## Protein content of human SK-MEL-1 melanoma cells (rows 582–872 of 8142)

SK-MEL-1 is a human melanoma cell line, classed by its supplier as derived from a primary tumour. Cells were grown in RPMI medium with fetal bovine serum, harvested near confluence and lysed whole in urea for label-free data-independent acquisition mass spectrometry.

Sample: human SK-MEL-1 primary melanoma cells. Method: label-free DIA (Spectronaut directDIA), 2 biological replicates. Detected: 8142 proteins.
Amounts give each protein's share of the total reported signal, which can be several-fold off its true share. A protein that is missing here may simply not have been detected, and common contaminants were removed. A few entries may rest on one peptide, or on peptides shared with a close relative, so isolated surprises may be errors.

rank,gene,protein_id,protein,share (%)
582,GRPEL1,Q9HAV7,"GrpE protein homolog 1, mitochondrial",0.035
583,PSMC5,P62195,26S proteasome regulatory subunit 8,0.035
584,TOMM34,Q15785,Mitochondrial import receptor subunit TOM34,0.034
585,WBP2,Q969T9,WW domain-binding protein 2,0.034
586,PGM2,Q96G03,Phosphopentomutase,0.034
587,ATP6V1A,P38606,V-type proton ATPase catalytic subunit A,0.034
588,SNRPD2,P62316,Small nuclear ribonucleoprotein Sm D2,0.034
589,CAND1,Q86VP6,Cullin-associated NEDD8-dissociated protein 1,0.034
590,NES,P48681,Nestin,0.034
591,RBM39,Q14498,RNA-binding protein 39,0.034
592,AHSA1,O95433,Activator of 90 kDa heat shock protein ATPase homolog 1,0.034
593,SF3B1,O75533,Splicing factor 3B subunit 1,0.034
594,PABPC4,Q13310,Polyadenylate-binding protein 4,0.034
595,FUBP1,Q96AE4,Far upstream element-binding protein 1,0.034
596,HMGA1,P17096,High mobility group protein HMG-I/HMG-Y,0.034
597,RAD23B,P54727,UV excision repair protein RAD23 homolog B,0.033
598,KHDRBS1,Q07666,"KH domain-containing, RNA-binding, signal transduction-associated protein 1",0.033
599,U2AF2,P26368,Splicing factor U2AF 65 kDa subunit,0.033
600,PRPF19,Q9UMS4,Pre-mRNA-processing factor 19,0.033
601,PRKAR1A,P10644,cAMP-dependent protein kinase type I-alpha regulatory subunit,0.033
602,HNRNPH3,P31942,Heterogeneous nuclear ribonucleoprotein H3,0.033
603,CAPN1,P07384,Calpain-1 catalytic subunit,0.033
604,FKBP3,Q00688,Peptidyl-prolyl cis-trans isomerase FKBP3,0.033
605,CHMP4B,Q9H444,Charged multivesicular body protein 4b,0.033
606,DDX6,P26196,Probable ATP-dependent RNA helicase DDX6,0.033
607,GART,P22102,Trifunctional purine biosynthetic protein adenosine-3,0.033
608,RCN1,Q15293,Reticulocalbin-1,0.033
609,PSMA5,P28066,Proteasome subunit alpha type-5,0.033
610,SRP14,P37108,Signal recognition particle 14 kDa protein,0.033
611,KPNA2,P52292,Importin subunit alpha-1,0.033
612,JPT2,Q9H910,Jupiter microtubule associated homolog 2,0.033
613,ERH,P84090,Enhancer of rudimentary homolog,0.033
614,THRAP3,Q9Y2W1,Thyroid hormone receptor-associated protein 3,0.033
615,COX17,Q14061,Cytochrome c oxidase copper chaperone,0.033
616,CDC37,Q16543,Hsp90 co-chaperone Cdc37,0.033
617,HNRNPA0,Q13151,Heterogeneous nuclear ribonucleoprotein A0,0.033
618,PSME3,P61289,Proteasome activator complex subunit 3,0.033
619,LUC7L2,Q9Y383,Putative RNA-binding protein Luc7-like 2,0.032
620,DPP3,Q9NY33,Dipeptidyl peptidase 3,0.032
621,CTNNB1,P35222,Catenin beta-1,0.032
622,NUDC,Q9Y266,Nuclear migration protein nudC,0.032
623,TXNDC5,Q8NBS9,Thioredoxin domain-containing protein 5,0.032
624,SEPTIN2,Q15019,Septin-2,0.032
625,SF3B3,Q15393,Splicing factor 3B subunit 3,0.032
626,PRMT1,Q99873,Protein arginine N-methyltransferase 1,0.032
627,YARS1,P54577,"Tyrosine--tRNA ligase, cytoplasmic",0.032
628,SNU13,P55769,NHP2-like protein 1,0.032
629,SHMT2,P34897,"Serine hydroxymethyltransferase, mitochondrial",0.032
630,PSMC3,P17980,26S proteasome regulatory subunit 6A,0.032
631,H1-5,P16401,Histone H1.5,0.032
632,MFSD12,Q6NUT3,Major facilitator superfamily domain-containing protein 12,0.032
633,RBMX,P38159,"RNA-binding motif protein, X chromosome",0.032
634,SH3RF1,Q7Z6J0,E3 ubiquitin-protein ligase SH3RF1,0.032
635,PSMD3,O43242,26S proteasome non-ATPase regulatory subunit 3,0.032
636,LMAN2,Q12907,Vesicular integral-membrane protein VIP36,0.032
637,PSMD1,Q99460,26S proteasome non-ATPase regulatory subunit 1,0.032
638,KARS1,Q15046,Lysine--tRNA ligase,0.032
639,RAB6B,Q9NRW1,Ras-related protein Rab-6B,0.032
640,ATP5PF,P18859,"ATP synthase peripheral stalk subunit F6, mitochondrial",0.032
641,LCP1,P13796,Plastin-2,0.031
642,ACADM,P11310,"Medium-chain specific acyl-CoA dehydrogenase, mitochondrial",0.031
643,DYNLRB1,Q9NP97,Dynein light chain roadblock-type 1,0.031
644,NDUFAB1,O14561,"Acyl carrier protein, mitochondrial",0.031
645,MCM5,P33992,DNA replication licensing factor MCM5,0.031
646,RAB1B,Q9H0U4,Ras-related protein Rab-1B,0.031
647,SERPINB1,P30740,Leukocyte elastase inhibitor,0.031
648,S100A6,P06703,Protein S100-A6,0.031
649,ANKS1A,Q92625,Ankyrin repeat and SAM domain-containing protein 1A,0.031
650,SCARB1,Q8WTV0,Scavenger receptor class B member 1,0.031
651,RPS27L,Q71UM5,Ribosomal protein eS27-like,0.031
652,PPIF,P30405,"Peptidyl-prolyl cis-trans isomerase F, mitochondrial",0.031
653,BCAP31,P51572,B-cell receptor-associated protein 31,0.031
654,SORD,Q00796,Sorbitol dehydrogenase,0.031
655,AKR1A1,P14550,Aldo-keto reductase family 1 member A1,0.031
656,NDUFV2,P19404,"NADH dehydrogenase [ubiquinone] flavoprotein 2, mitochondrial",0.031
657,IMPDH2,P12268,Inosine-5'-monophosphate dehydrogenase 2,0.031
658,DLD,P09622,"Dihydrolipoyl dehydrogenase, mitochondrial",0.031
659,DBNL,Q9UJU6,Drebrin-like protein,0.031
660,ATP6V1E1,P36543,V-type proton ATPase subunit E 1,0.031
661,NUDT21,O43809,Cleavage and polyadenylation specificity factor subunit 5,0.031
662,SSRP1,Q08945,FACT complex subunit SSRP1,0.031
663,ACSL3,O95573,Fatty acid CoA ligase Acsl3,0.031
664,DCTPP1,Q9H773,dCTP pyrophosphatase 1,0.031
665,UFD1,Q92890,Ubiquitin recognition factor in ER-associated degradation protein 1,0.03
666,MYH11,P35749,Myosin-11,0.03
667,ATP1B3,P54709,Sodium/potassium-transporting ATPase subunit beta-3,0.03
668,PSMD8,P48556,26S proteasome non-ATPase regulatory subunit 8,0.03
669,DEK,P35659,Protein DEK,0.03
670,AKAP6,Q13023,A-kinase anchor protein 6,0.03
671,TMPO,P42166,"Lamina-associated polypeptide 2, isoform alpha",0.03
672,ATP5MF,P56134,"ATP synthase F(0) complex subunit f, mitochondrial",0.03
673,PLS3,P13797,Plastin-3,0.03
674,ALDH9A1,P49189,4-trimethylaminobutyraldehyde dehydrogenase,0.03
675,EIF3B,P55884,Eukaryotic translation initiation factor 3 subunit B,0.03
676,ADH5,P11766,Alcohol dehydrogenase class-3,0.03
677,MAT2B,Q9NZL9,Methionine adenosyltransferase 2 subunit beta,0.03
678,DNAJA2,O60884,DnaJ homolog subfamily A member 2,0.03
679,KIF21A,Q7Z4S6,Kinesin-like protein KIF21A,0.03
680,CBX3,Q13185,Chromobox protein homolog 3,0.03
681,ALYREF,Q86V81,THO complex subunit 4,0.03
682,HARS1,P12081,"Histidine--tRNA ligase, cytoplasmic",0.03
683,STOM,P27105,Stomatin,0.03
684,GLRX3,O76003,Glutaredoxin-3,0.03
685,SDCBP,O00560,Syntenin-1,0.03
686,TBCB,Q99426,Tubulin-folding cofactor B,0.03
687,ATP6V1G2,O95670,V-type proton ATPase subunit G 2,0.029
688,FKBP2,P26885,Peptidyl-prolyl cis-trans isomerase FKBP2,0.029
689,IDI1,Q13907,Isopentenyl-diphosphate Delta-isomerase 1,0.029
690,PSMB5,P28074,Proteasome subunit beta type-5,0.029
691,CAPRIN1,Q14444,Caprin-1,0.029
692,HNRNPAB,Q99729,Heterogeneous nuclear ribonucleoprotein A/B,0.029
693,NBAS,A2RRP1,NBAS subunit of NRZ tethering complex,0.029
694,CORO1C,Q9ULV4,Coronin-1C,0.029
695,SLC25A11,Q02978,Mitochondrial 2-oxoglutarate/malate carrier protein,0.029
696,COPB2,P35606,Coatomer subunit beta',0.029
697,RUVBL2,Q9Y230,RuvB-like 2,0.029
698,TACC2,O95359,Transforming acidic coiled-coil-containing protein 2,0.029
699,CD44,P16070,CD44 antigen,0.029
700,PGP,A6NDG6,Glycerol-3-phosphate phosphatase,0.029
701,EPRS1,P07814,Bifunctional glutamate/proline--tRNA ligase,0.029
702,BAG3,O95817,BAG family molecular chaperone regulator 3,0.029
703,GPX1,P07203,Glutathione peroxidase 1,0.029
704,XPNPEP1,Q9NQW7,Xaa-Pro aminopeptidase 1,0.029
705,ATAD3A,Q9NVI7,ATPase family AAA domain-containing protein 3A,0.029
706,RPL26L1,Q9UNX3,Ribosomal protein uL24-like,0.028
707,EIF3G,O75821,Eukaryotic translation initiation factor 3 subunit G,0.028
708,RANGAP1,P46060,Ran GTPase-activating protein 1,0.028
709,HAT1,O14929,Histone acetyltransferase type B catalytic subunit,0.028
710,MLEC,Q14165,Malectin,0.028
711,DLST,P36957,"Dihydrolipoyllysine-residue succinyltransferase component of 2-oxoglutarate dehydrogenase complex, mitochondrial",0.028
712,SFXN3,Q9BWM7,Sideroflexin-3,0.028
713,STXBP1,P61764,Syntaxin-binding protein 1,0.028
714,NDUFV1,P49821,"NADH dehydrogenase [ubiquinone] flavoprotein 1, mitochondrial",0.028
715,RSL1D1,O76021,Ribosomal L1 domain-containing protein 1,0.028
716,API5,Q9BZZ5,Apoptosis inhibitor 5,0.028
717,MAT2A,P31153,S-adenosylmethionine synthase isoform type-2,0.028
718,EHD4,Q9H223,EH domain-containing protein 4,0.028
719,FUS,P35637,RNA-binding protein FUS,0.028
720,IMPA1,P29218,Inositol monophosphatase 1,0.028
721,NIT2,Q9NQR4,Omega-amidase NIT2,0.028
722,ASB15,Q8WXK1,Ankyrin repeat and SOCS box protein 15,0.028
723,YBX3,P16989,Y-box-binding protein 3,0.028
724,SDHA,P31040,"Succinate dehydrogenase [ubiquinone] flavoprotein subunit, mitochondrial",0.028
725,QARS1,P47897,Glutamine--tRNA ligase,0.028
726,NMT1,P30419,Glycylpeptide N-tetradecanoyltransferase 1,0.028
727,ACP1,P24666,Low molecular weight phosphotyrosine protein phosphatase,0.028
728,SGTA,O43765,Small glutamine-rich tetratricopeptide repeat-containing protein alpha,0.028
729,RECQL,P46063,ATP-dependent DNA helicase Q1,0.028
730,STRAP,Q9Y3F4,Serine-threonine kinase receptor-associated protein,0.028
731,NFATC4,Q14934,"Nuclear factor of activated T-cells, cytoplasmic 4",0.028
732,NOP58,Q9Y2X3,Nucleolar protein 58,0.028
733,RAP1B,P61224,Ras-related protein Rap-1b,0.028
734,CNP,P09543,"2',3'-cyclic-nucleotide 3'-phosphodiesterase",0.028
735,LAMP2,P13473,Lysosome-associated membrane glycoprotein 2,0.028
736,PMPCB,O75439,Mitochondrial-processing peptidase subunit beta,0.028
737,EIF3M,Q7L2H7,Eukaryotic translation initiation factor 3 subunit M,0.028
738,EFHD2,Q96C19,EF-hand domain-containing protein D2,0.027
739,NDUFA5,Q16718,NADH dehydrogenase [ubiquinone] 1 alpha subcomplex subunit 5,0.027
740,SUCLA2,Q9P2R7,"Succinate--CoA ligase [ADP-forming] subunit beta, mitochondrial",0.027
741,HSDL1,Q3SXM5,Inactive hydroxysteroid dehydrogenase-like protein 1,0.027
742,FEN1,P39748,Flap endonuclease 1,0.027
743,S100A10,P60903,Protein S100-A10,0.027
744,MAGED2,Q9UNF1,Melanoma-associated antigen D2,0.027
745,CCAR2,Q8N163,Cell cycle and apoptosis regulator protein 2,0.027
746,UGDH,O60701,UDP-glucose 6-dehydrogenase,0.027
747,RPN2,P04844,Dolichyl-diphosphooligosaccharide--protein glycosyltransferase subunit 2,0.027
748,ISYNA1,Q9NPH2,Inositol-3-phosphate synthase 1,0.027
749,LSM8,O95777,U6 snRNA-associated Sm-like protein LSm8,0.027
750,SUPT16H,Q9Y5B9,FACT complex subunit SPT16,0.027
751,RPL21,P46778,Large ribosomal subunit protein eL21,0.027
752,RPS24,P62847,Small ribosomal subunit protein eS24,0.027
753,DDX39A,O00148,ATP-dependent RNA helicase DDX39A,0.027
754,COPA,P53621,Coatomer subunit alpha,0.027
755,PAFAH1B1,P43034,Platelet-activating factor acetylhydrolase IB subunit beta,0.027
756,PSMD6,Q15008,26S proteasome non-ATPase regulatory subunit 6,0.027
757,RPL24,P83731,Large ribosomal subunit protein eL24,0.027
758,PCYT2,Q99447,Ethanolamine-phosphate cytidylyltransferase,0.027
759,HADH,Q16836,"Hydroxyacyl-coenzyme A dehydrogenase, mitochondrial",0.027
760,TXNL1,O43396,Thioredoxin-like protein 1,0.027
761,RAB27A,P51159,Ras-related protein Rab-27A,0.027
762,UBE2E1,P51965,Ubiquitin-conjugating enzyme E2 E1,0.027
763,ERP29,P30040,Endoplasmic reticulum resident protein 29,0.027
764,HSD17B12,Q53GQ0,Very-long-chain 3-oxoacyl-CoA reductase,0.026
765,BLVRB,P30043,Flavin reductase (NADPH),0.026
766,HNRNPH2,P55795,Heterogeneous nuclear ribonucleoprotein H2,0.026
767,BUB3,O43684,Mitotic checkpoint protein BUB3,0.026
768,LARS1,Q9P2J5,"Leucine--tRNA ligase, cytoplasmic",0.026
769,M6PR,P20645,Cation-dependent mannose-6-phosphate receptor,0.026
770,APOO,Q9BUR5,MICOS complex subunit MIC26,0.026
771,GLUD1,P00367,"Glutamate dehydrogenase 1, mitochondrial",0.026
772,LSM3,P62310,U6 snRNA-associated Sm-like protein LSm3,0.026
773,ATAD3B,Q5T9A4,ATPase family AAA domain-containing protein 3B,0.026
774,EIF3F,O00303,Eukaryotic translation initiation factor 3 subunit F,0.026
775,GARS1,P41250,Glycine--tRNA ligase,0.026
776,DYNC1H1,Q14204,Cytoplasmic dynein 1 heavy chain 1,0.026
777,SSR4,P51571,Translocon-associated protein subunit delta,0.026
778,ISG20L2,Q9H9L3,Interferon-stimulated 20 kDa exonuclease-like 2,0.026
779,PGM1,P36871,Phosphoglucomutase-1,0.026
780,AP1B1,Q10567,AP-1 complex subunit beta-1,0.026
781,ATP1B1,P05026,Sodium/potassium-transporting ATPase subunit beta-1,0.026
782,NUTF2,P61970,Nuclear transport factor 2,0.026
783,ACTL6A,O96019,Actin-like protein 6A,0.026
784,RBM14,Q96PK6,RNA-binding protein 14,0.026
785,DNM2,P50570,Dynamin-2,0.026
786,HPRT1,P00492,Hypoxanthine-guanine phosphoribosyltransferase,0.026
787,CKAP5,Q14008,Cytoskeleton-associated protein 5,0.026
788,SF3B6,Q9Y3B4,Splicing factor 3B subunit 6,0.026
789,AIP,O00170,AH receptor-interacting protein,0.026
790,FARSB,Q9NSD9,Phenylalanine--tRNA ligase beta subunit,0.026
791,CYCS,P99999,Cytochrome c,0.026
792,APEH,P13798,Acylamino-acid-releasing enzyme,0.026
793,CKAP4,Q07065,Cytoskeleton-associated protein 4,0.026
794,UQCRB,P14927,Cytochrome b-c1 complex subunit 7,0.026
795,PSMD13,Q9UNM6,26S proteasome non-ATPase regulatory subunit 13,0.025
796,EIF4A3,P38919,Eukaryotic initiation factor 4A-III,0.025
797,COMT,P21964,Catechol O-methyltransferase,0.025
798,RHEB,Q15382,GTP-binding protein Rheb,0.025
799,RTCB,Q9Y3I0,RNA-splicing ligase RtcB homolog,0.025
800,IPO5,O00410,Importin-5,0.025
801,STOML2,Q9UJZ1,"Stomatin-like protein 2, mitochondrial",0.025
802,DAZAP1,Q96EP5,DAZ-associated protein 1,0.025
803,PDCD10,Q9BUL8,Programmed cell death protein 10,0.025
804,LRPAP1,P30533,Alpha-2-macroglobulin receptor-associated protein,0.025
805,ECHS1,P30084,"Enoyl-CoA hydratase, mitochondrial",0.025
806,GLS,O94925,"Glutaminase kidney isoform, mitochondrial",0.025
807,GGH,Q92820,Gamma-glutamyl hydrolase,0.025
808,CRYAA,P02489,Alpha-crystallin A chain,0.025
809,DARS1,P14868,"Aspartate--tRNA ligase, cytoplasmic",0.025
810,TMEM33,P57088,Transmembrane protein 33,0.025
811,CBR3,O75828,Carbonyl reductase [NADPH] 3,0.025
812,OXCT1,P55809,"Succinyl-CoA:3-ketoacid coenzyme A transferase 1, mitochondrial",0.025
813,CAT,P04040,Catalase,0.025
814,JPT1,Q9UK76,Jupiter microtubule associated homolog 1,0.025
815,VBP1,P61758,Prefoldin subunit 3,0.025
816,H1-2,P16403,Histone H1.2,0.025
817,ETHE1,O95571,"Persulfide dioxygenase ETHE1, mitochondrial",0.025
818,RAB5A,P20339,Ras-related protein Rab-5A,0.024
819,LONP1,P36776,"Lon protease homolog, mitochondrial",0.024
820,CPNE3,O75131,Copine-3,0.024
821,TFG,Q92734,Protein TFG,0.024
822,COPE,O14579,Coatomer subunit epsilon,0.024
823,CAPG,P40121,Macrophage-capping protein,0.024
824,CD2AP,Q9Y5K6,CD2-associated protein,0.024
825,RAB27B,O00194,Ras-related protein Rab-27B,0.024
826,HSP90AB4P,Q58FF6,Putative heat shock protein HSP 90-beta 4,0.024
827,MAP4,P27816,Microtubule-associated protein 4,0.024
828,IARS1,P41252,"Isoleucine--tRNA ligase, cytoplasmic",0.024
829,ACTR2,P61160,Actin-related protein 2,0.024
830,DSTN,P60981,Destrin,0.024
831,AP2A1,O95782,AP-2 complex subunit alpha-1,0.024
832,ATP6V1G1,O75348,V-type proton ATPase subunit G 1,0.024
833,ACSL4,O60488,Long-chain-fatty-acid--CoA ligase 4,0.024
834,VPS35,Q96QK1,Vacuolar protein sorting-associated protein 35,0.024
835,AKR1B10,O60218,Aldo-keto reductase family 1 member B10,0.024
836,SNRNP70,P08621,U1 small nuclear ribonucleoprotein 70 kDa,0.024
837,TMED10,P49755,Transmembrane emp24 domain-containing protein 10,0.024
838,FDPS,P14324,Farnesyl pyrophosphate synthase,0.024
839,TLN1,Q9Y490,Talin-1,0.024
840,ME2,P23368,"NAD-dependent malic enzyme, mitochondrial",0.024
841,MYH14,Q7Z406,Myosin-14,0.024
842,SARNP,P82979,SAP domain-containing ribonucleoprotein,0.024
843,PDCD6,O75340,Programmed cell death protein 6,0.024
844,DDX3X,O00571,ATP-dependent RNA helicase DDX3X,0.024
845,NDUFS2,O75306,"NADH dehydrogenase [ubiquinone] iron-sulfur protein 2, mitochondrial",0.024
846,SRI,P30626,Sorcin,0.024
847,PLXNA1,Q9UIW2,Plexin-A1,0.024
848,PSMD2,Q13200,26S proteasome non-ATPase regulatory subunit 2,0.024
849,RAB32,Q13637,Ras-related protein Rab-32,0.023
850,CACYBP,Q9HB71,Calcyclin-binding protein,0.023
851,LANCL1,O43813,Glutathione S-transferase LANCL1,0.023
852,VAPA,Q9P0L0,Vesicle-associated membrane protein-associated protein A,0.023
853,EIF4G1,Q04637,Eukaryotic translation initiation factor 4 gamma 1,0.023
854,LGALS3BP,Q08380,Galectin-3-binding protein,0.023
855,BTF3,P20290,Transcription factor BTF3,0.023
856,ARPC1B,O15143,Actin-related protein 2/3 complex subunit 1B,0.023
857,CIAPIN1,Q6FI81,Anamorsin,0.023
858,SNX1,Q13596,Sorting nexin-1,0.023
859,FXR2,P51116,RNA-binding protein FXR2,0.023
860,LUC7L3,O95232,Luc7-like protein 3,0.023
861,NDUFA8,P51970,NADH dehydrogenase [ubiquinone] 1 alpha subcomplex subunit 8,0.023
862,RAB43,Q86YS6,Ras-related protein Rab-43,0.023
863,CD81,P60033,CD81 antigen,0.023
864,MYO1D,O94832,Unconventional myosin-Id,0.023
865,CARS1,P49589,"Cysteine--tRNA ligase, cytoplasmic",0.023
866,NPC2,P61916,NPC intracellular cholesterol transporter 2,0.023
867,PHGDH,O43175,D-3-phosphoglycerate dehydrogenase,0.023
868,FLOT1,O75955,Flotillin-1,0.023
869,PFDN6,O15212,Prefoldin subunit 6,0.023
870,SRSF10,O75494,Serine/arginine-rich splicing factor 10,0.023
871,ACTR1A,P61163,Alpha-centractin,0.023
872,SNRPA1,P09661,U2 small nuclear ribonucleoprotein A',0.023